== Proteome of mock-infected human iPSC-derived neurons, 24 hours (rows 1–243 of 8294) ==

KOLF2.1J human induced pluripotent stem cells carrying a doxycycline-inducible neurogenin 2 (NGN2) transgene were driven into neurons over 21 days, maturing in BrainPhys medium with BDNF, GDNF and NT3. These cultures served as uninfected controls in a study of endemic viruses. They were treated with virus diluent instead of virus for two hours and harvested one day later.

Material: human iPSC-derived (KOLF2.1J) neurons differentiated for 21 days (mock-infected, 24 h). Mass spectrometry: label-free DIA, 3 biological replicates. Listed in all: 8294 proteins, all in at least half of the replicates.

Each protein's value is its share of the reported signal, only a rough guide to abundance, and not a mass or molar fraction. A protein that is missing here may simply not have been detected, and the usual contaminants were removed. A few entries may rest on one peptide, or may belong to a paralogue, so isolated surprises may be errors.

Symbol	Accession	Protein name	Share (ppm)
TUBA3C/TUBA3D/TUBA1A/…	P0DPH7	Tubulin alpha-3C chain	67000
TUBB4B/TUBB4A/TUBB	P68371	Tubulin beta-4B chain	45000
TUBB3/TUBB6	Q13509	Tubulin beta-3 chain	45000
TUBA1A/TUBAL3/TUBA1B/…	Q71U36	Tubulin alpha-1A chain	45000
ACTBL2/ACTC1/ACTB/…	Q562R1	Beta-actin-like protein 2	27000
H2BC5/H2BC17/H2BC11/…	P58876	Histone H2B type 1-D	22000
H2AJ/H2AX/H2AC12/…	Q9BTM1	Histone H2A.J	12000
INA	Q16352	Alpha-internexin	11000
TUBB	P07437	Tubulin beta chain	11000
H4C1	P62805	Histone H4	10000
TUBB2A/TUBB2B	Q13885	Tubulin beta-2A chain	9300
CRMP1	Q14194	Dihydropyrimidinase-related protein 1	7500
H2AZ2/H2AZ1	Q71UI9	Histone H2A.V	7100
TUBB6	Q9BUF5	Tubulin beta-6 chain	6600
NEFM	P07197	Neurofilament medium polypeptide	6600
PPIA	P62937	Peptidyl-prolyl cis-trans isomerase A	6200
EEF1A2	Q05639	Elongation factor 1-alpha 2	5800
GAPDH	P04406	Glyceraldehyde-3-phosphate dehydrogenase	5100
DPYSL2	Q16555	Dihydropyrimidinase-related protein 2	5100
H3-3A/H3-4/H3C15/…	P84243	Histone H3.3	5000
HSPA8/HSPA2	P11142	Heat shock cognate 71 kDa protein	5000
YWHAE	P62258	14-3-3 protein epsilon	4900
NEFL	P07196	Neurofilament light polypeptide	4900
HSP90AA2P/HSP90AB1/HSP90AB2P/…	Q14568	Heat shock protein HSP 90-alpha A2	4500
YWHAZ	P63104	14-3-3 protein zeta/delta	4400
HNRNPA2B1	P22626	Heterogeneous nuclear ribonucleoproteins A2/B1	4200
PRDX2	P32119	Peroxiredoxin-2	3800
DPYSL3	Q14195	Dihydropyrimidinase-related protein 3	3700
MAP1B	P46821	Microtubule-associated protein 1B	3600
TUBA4B	Q9H853	Tubulin-like protein alpha-4B	3500
EEF1A1/EEF1A1P5	P68104	Elongation factor 1-alpha 1	3500
HNRNPA1	P09651	Heterogeneous nuclear ribonucleoprotein A1	3300
CFL1/CFL2	P23528	Cofilin-1	3200
LDHB	P07195	L-lactate dehydrogenase B chain	3200
MAPT	P10636	Microtubule-associated protein tau	3100
VIM	P08670	Vimentin	3000
CKB	P12277	Creatine kinase B-type	2900
PRDX1	Q06830	Peroxiredoxin-1	2800
YWHAG	P61981	14-3-3 protein gamma	2800
H1-3/H1-4/H1-2	P16402	Histone H1.3	2800
ENO2	P09104	Gamma-enolase	2700
UCHL1	P09936	Ubiquitin carboxyl-terminal hydrolase isozyme L1	2600
ATP5F1A	P25705	ATP synthase F(1) complex subunit alpha, mitochondrial	2600
ATP5F1B	P06576	ATP synthase F(1) complex subunit beta, mitochondrial	2500
PGK1	P00558	Phosphoglycerate kinase 1	2500
PGAM1	P18669	Phosphoglycerate mutase 1	2400
SLC25A31/SLC25A5/SLC25A6/…	Q9H0C2	ADP/ATP translocase 4	2300
FSCN1	Q16658	Fascin	2300
PFN1	P07737	Profilin-1	2300
PKM	P14618	Pyruvate kinase PKM	2300
HNRNPK	P61978	Heterogeneous nuclear ribonucleoprotein K	2200
RTN1	Q16799	Reticulon-1	2200
MDH1	P40925	Malate dehydrogenase, cytoplasmic	2100
ACOT7	O00154	Cytosolic acyl coenzyme A thioester hydrolase	2100
DCX	O43602	Neuronal migration protein doublecortin	2100
GDI2	P50395	Rab GDP dissociation inhibitor beta	2100
IDH2	P48735	Isocitrate dehydrogenase [NADP], mitochondrial	2000
SFN	P31947	14-3-3 protein sigma	1800
HSPA6/HSPA7	P17066	Heat shock 70 kDa protein 6	1800
ENO1	P06733	Alpha-enolase	1800
GDI1	P31150	Rab GDP dissociation inhibitor alpha	1800
HSP90AA1	P07900	Heat shock protein HSP 90-alpha	1800
UBA52/RPS27A/UBB/…	P62987	Ubiquitin-ribosomal protein eL40 fusion protein	1800
IDH1	O75874	Isocitrate dehydrogenase [NADP] cytoplasmic	1700
MACROH2A2	Q9P0M6	Core histone macro-H2A.2	1700
DPYSL5	Q9BPU6	Dihydropyrimidinase-related protein 5	1700
ATP1A3	P13637	Sodium/potassium-transporting ATPase subunit alpha-3	1700
ARF5	P84085	ADP-ribosylation factor 5	1700
PRDX5	P30044	Peroxiredoxin-5, mitochondrial	1700
CLTC/CLTCL1	Q00610	Clathrin heavy chain 1	1700
GNB1/GNB2	P62873	Guanine nucleotide-binding protein G(I)/G(S)/G(T) subunit beta-1	1700
RAN	P62826	GTP-binding nuclear protein Ran	1600
SRSF3	P84103	Serine/arginine-rich splicing factor 3	1600
UBA1	P22314	Ubiquitin-like modifier-activating enzyme 1	1600
HNRNPU	Q00839	Heterogeneous nuclear ribonucleoprotein U	1600
TKT	P29401	Transketolase	1600
GNAO1	P09471	Guanine nucleotide-binding protein G(o) subunit alpha	1500
RAB10	P61026	Ras-related protein Rab-10	1500
YWHAQ	P27348	14-3-3 protein theta	1400
MAP1LC3B2/MAP1LC3B/MAP1LC3A	A6NCE7	Microtubule-associated protein 1 light chain 3 beta 2	1400
MDH2	P40926	Malate dehydrogenase, mitochondrial	1400
VDAC1	P21796	Non-selective voltage-gated ion channel VDAC1	1400
VDAC2	P45880	Non-selective voltage-gated ion channel VDAC2	1400
HNRNPC	P07910	Heterogeneous nuclear ribonucleoproteins C1/C2	1400
ALDOA	P04075	Fructose-bisphosphate aldolase A	1400
RAB1A/RAB1B	P62820	Ras-related protein Rab-1A	1400
XPNPEP3	Q9NQH7	Xaa-Pro aminopeptidase 3	1400
ATP5MG	O75964	ATP synthase F(0) complex subunit g, mitochondrial	1300
TPI1	P60174	Triosephosphate isomerase	1300
HNRNPA3	P51991	Heterogeneous nuclear ribonucleoprotein A3	1300
NPM1	P06748	Nucleophosmin	1300
ATP5MF	P56134	ATP synthase F(0) complex subunit f, mitochondrial	1300
EEF2	P13639	Elongation factor 2	1300
HNRNPD	Q14103	Heterogeneous nuclear ribonucleoprotein D0	1300
GSTP1	P09211	Glutathione S-transferase P	1300
YWHAB	P31946	14-3-3 protein beta/alpha	1300
PEBP1	P30086	Phosphatidylethanolamine-binding protein 1	1200
VAT1	Q99536	Synaptic vesicle membrane protein VAT-1 homolog	1200
MACROH2A1	O75367	Core histone macro-H2A.1	1200
ATP1B1	P05026	Sodium/potassium-transporting ATPase subunit beta-1	1200
EIF4A1	P60842	Eukaryotic initiation factor 4A-I	1200
SNCG	O76070	Gamma-synuclein	1200
VDAC3	Q9Y277	Non-selective voltage-gated ion channel VDAC3	1200
STXBP1	P61764	Syntaxin-binding protein 1	1100
HSP90B1	P14625	Endoplasmin	1100
EDIL3	O43854	EGF-like repeat and discoidin I-like domain-containing protein 3	1100
HSPA5	P11021	Endoplasmic reticulum chaperone BiP	1100
MT-CO2	P00403	Cytochrome c oxidase subunit 2	1100
PARK7	Q99497	Parkinson disease protein 7	1000
SLC25A3	Q00325	Solute carrier family 25 member 3	1000
TUBB4A	P04350	Tubulin beta-4A chain	1000
PRPH	P41219	Peripherin	1000
NCAM1	P13591	Neural cell adhesion molecule 1	1000
RPL27A	P46776	Large ribosomal subunit protein uL15	1000
HSPD1	P10809	60 kDa heat shock protein, mitochondrial	1000
HK1	P19367	Hexokinase-1	1000
CNTN1	Q12860	Contactin-1	1000
DPYSL4	O14531	Dihydropyrimidinase-related protein 4	1000
VCP	P55072	Transitional endoplasmic reticulum ATPase	990
RAC3/RAC2/RAC1	P60763	Ras-related C3 botulinum toxin substrate 3	990
GPI	P06744	Glucose-6-phosphate isomerase	980
TUBAL3	A6NHL2	Tubulin alpha chain-like 3	980
PPP2R1A	P30153	Serine/threonine-protein phosphatase 2A 65 kDa regulatory subunit A alpha isoform	970
CCT8	P50990	T-complex protein 1 subunit theta	950
PFN2	P35080	Profilin-2	950
RBMX/RBMXL1	P38159	RNA-binding motif protein, X chromosome	950
H1-0	P07305	Histone H1.0	940
RTN4	Q9NQC3	Reticulon-4	940
H1-5	P16401	Histone H1.5	930
ACLY	P53396	ATP-citrate synthase	930
MATR3	P43243	Matrin-3	930
NIPSNAP1	Q9BPW8	Protein NipSnap homolog 1	920
PDIA3	P30101	Protein disulfide-isomerase A3	910
RAB6A	P20340	Ras-related protein Rab-6A	890
COTL1	Q14019	Coactosin-like protein	890
PYGM/PYGL/PYGB	P11217	Glycogen phosphorylase, muscle form	880
DYNC1H1	Q14204	Cytoplasmic dynein 1 heavy chain 1	880
AKR1A1	P14550	Aldo-keto reductase family 1 member A1	880
ACAT2	Q9BWD1	Acetyl-CoA acetyltransferase, cytosolic	880
H2BC20P/H2BC19P/H2BC17/…	Q6DN03	Putative histone H2B type 2-C	870
EEF1G	P26641	Elongation factor 1-gamma	860
WDR1	O75083	WD repeat-containing protein 1	860
PRDX3	P30048	Thioredoxin-dependent peroxide reductase, mitochondrial	860
RBP1	P09455	Retinol-binding protein 1	840
DDX39B	Q13838	Spliceosome RNA helicase DDX39B	840
RUFY3	Q7L099	Protein RUFY3	830
RPS10/RPS10P5	P46783	Small ribosomal subunit protein eS10	830
RPS18	P62269	Small ribosomal subunit protein uS13	830
ARF4	P18085	ADP-ribosylation factor 4	820
ARHGDIA	P52565	Rho GDP-dissociation inhibitor 1	820
ATP5F1E/ATP5F1EP2	P56381	ATP synthase F(1) complex subunit epsilon, mitochondrial	810
RPL4	P36578	Large ribosomal subunit protein uL4	810
KIF5B/KIF5A/KIF5C	P33176	Kinesin-1 heavy chain	810
ATP5F1C	P36542	ATP synthase F(1) complex subunit gamma, mitochondrial	800
CAND1	Q86VP6	Cullin-associated NEDD8-dissociated protein 1	800
GOT2	P00505	Aspartate aminotransferase, mitochondrial	800
SLC25A6/SLC25A4	P12236	ADP/ATP translocase 3	800
PGD	P52209	6-phosphogluconate dehydrogenase, decarboxylating	800
SFPQ	P23246	Splicing factor, proline- and glutamine-rich	790
KIF20B	Q96Q89	Kinesin-like protein KIF20B	790
MAP2	P11137	Microtubule-associated protein 2	790
CLIC1	O00299	Chloride intracellular channel protein 1	790
FASN	P49327	Fatty acid synthase	790
PAFAH1B3	Q15102	Platelet-activating factor acetylhydrolase IB subunit alpha1	790
SARS1	P49591	Serine--tRNA ligase, cytoplasmic	780
RAB2A/RAB2B	P61019	Ras-related protein Rab-2A	780
CKMT1A	P12532	Creatine kinase U-type, mitochondrial	780
DCLK1	O15075	Serine/threonine-protein kinase DCLK1	770
NONO	Q15233	Non-POU domain-containing octamer-binding protein	770
RPL14	P50914	Large ribosomal subunit protein eL14	770
ATP5PO	P48047	ATP synthase peripheral stalk subunit OSCP, mitochondrial	760
PPIB	P23284	Peptidyl-prolyl cis-trans isomerase B	760
CTSD	P07339	Cathepsin D	760
AKR1B1	P15121	Aldo-keto reductase family 1 member B1	760
PPP2CB/PPP2CA	P62714	Serine/threonine-protein phosphatase 2A catalytic subunit beta isoform	760
CS	O75390	Citrate synthase, mitochondrial	760
HNRNPH1	P31943	Heterogeneous nuclear ribonucleoprotein H	750
SRSF1	Q07955	Serine/arginine-rich splicing factor 1	750
PLD3	Q8IV08	5'-3' exonuclease PLD3	750
PHB2	Q99623	Prohibitin-2	750
NSF	P46459	Vesicle-fusing ATPase	740
KRAS	P01116	GTPase KRas	740
RAB7A	P51149	Ras-related protein Rab-7a	740
HNRNPM	P52272	Heterogeneous nuclear ribonucleoprotein M	740
AK1	P00568	Adenylate kinase isoenzyme 1	740
PSIP1	O75475	PC4 and SFRS1-interacting protein	740
FABP5	Q01469	Fatty acid-binding protein 5	740
DDX5	P17844	Probable ATP-dependent RNA helicase DDX5	730
PCBP2	Q15366	Poly(rC)-binding protein 2	730
CCT3	P49368	T-complex protein 1 subunit gamma	730
CAPZA2	P47755	F-actin-capping protein subunit alpha-2	730
YWHAH	Q04917	14-3-3 protein eta	720
TCP1	P17987	T-complex protein 1 subunit alpha	720
IGF2BP1	Q9NZI8	Insulin-like growth factor 2 mRNA-binding protein 1	720
CAP1	Q01518	Adenylyl cyclase-associated protein 1	720
LDHA	P00338	L-lactate dehydrogenase A chain	720
RPL6	Q02878	Large ribosomal subunit protein eL6	710
RPS9	P46781	Small ribosomal subunit protein uS4	710
MIF	P14174	Macrophage migration inhibitory factor	700
KATNAL2	Q8IYT4	Katanin p60 ATPase-containing subunit A-like 2	700
HNRNPR	O43390	Heterogeneous nuclear ribonucleoprotein R	700
PCBP1	Q15365	Poly(rC)-binding protein 1	700
PFKM	P08237	ATP-dependent 6-phosphofructokinase, muscle type	700
HSPA4	P34932	Heat shock 70 kDa protein 4	700
ACTC1/ACTA2/ACTA1/…	P68032	Actin, alpha cardiac muscle 1	690
TUFM	P49411	Elongation factor Tu, mitochondrial	690
HNRNPA0	Q13151	Heterogeneous nuclear ribonucleoprotein A0	680
HSPA9	P38646	Stress-70 protein, mitochondrial	680
SEPTIN3	Q9UH03	Neuronal-specific septin-3	670
NAPB	Q9H115	Beta-soluble NSF attachment protein	670
GAP43	P17677	Neuromodulin	670
PHGDH	O43175	D-3-phosphoglycerate dehydrogenase	670
DNM1	Q05193	Dynamin-1	660
SEPTIN7	Q16181	Septin-7	660
VAT1L	Q9HCJ6	Synaptic vesicle membrane protein VAT-1 homolog-like	660
RAB11A/RAB11B	P62491	Ras-related protein Rab-11A	660
RPS3	P23396	Small ribosomal subunit protein uS3	660
STIP1	P31948	Stress-induced-phosphoprotein 1	650
NME2/NME2P1	P22392	Nucleoside diphosphate kinase B	650
DNM2/DNM3	P50570	Dynamin-2	650
USP5	P45974	Ubiquitin carboxyl-terminal hydrolase 5	650
RAB5C	P51148	Ras-related protein Rab-5C	650
ADD2	P35612	Beta-adducin	640
ATP6V1A	P38606	V-type proton ATPase catalytic subunit A	640
CCT5	P48643	T-complex protein 1 subunit epsilon	640
ATP6V1B2	P21281	V-type proton ATPase subunit B, brain isoform	640
CCT2	P78371	T-complex protein 1 subunit beta	640
L1CAM	P32004	Neural cell adhesion molecule L1	630
PTGES3	Q15185	Prostaglandin E synthase 3	620
ARF3/ARF1	P61204	ADP-ribosylation factor 3	620
CALM3/CALM1/CALM2	P0DP25	Calmodulin-3	620
STRBP	Q96SI9	Spermatid perinuclear RNA-binding protein	620
RPS14	P62263	Small ribosomal subunit protein uS11	610
DSTN	P60981	Destrin	610
CRABP1	P29762	Cellular retinoic acid-binding protein 1	610
SEPTIN11/SEPTIN8/SEPTIN6	Q9NVA2	Septin-11	610
SRSF4/SRSF6	Q08170	Serine/arginine-rich splicing factor 4	610
RAB14	P61106	Ras-related protein Rab-14	610
RACK1	P63244	Small ribosomal subunit protein RACK1	610
CORO1C	Q9ULV4	Coronin-1C	610
RPS7	P62081	Small ribosomal subunit protein eS7	600
MGST3	O14880	Glutathione S-transferase 3, mitochondrial	600
CCT4	P50991	T-complex protein 1 subunit delta	600

Tubulins, actin and histones sit at the top, followed by neuronal cytoskeletal proteins such as alpha-internexin, neurofilaments, tau, MAP1B and the CRMP/DPYSL family. Beta-III tubulin and gamma-enolase (ENO2) are also high, which fits a culture dominated by neurons.